# Elongation factor Tu (tuf), Bacteroides thetaiotaomicron

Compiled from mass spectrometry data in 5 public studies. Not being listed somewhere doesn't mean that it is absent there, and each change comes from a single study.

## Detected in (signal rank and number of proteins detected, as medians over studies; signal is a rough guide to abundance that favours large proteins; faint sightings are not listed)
cultured cells | rank 4 of 1900 (4 studies, 2 to 15)
cultured cells (Bacteroides thetaiotaomicron with Agathobacter rectalis) | rank 5 of 2000 (1 study)

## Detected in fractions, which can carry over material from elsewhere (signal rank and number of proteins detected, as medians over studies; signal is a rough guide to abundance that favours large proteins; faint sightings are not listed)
cultured cells, membranes | rank 37 of 3200 (1 study)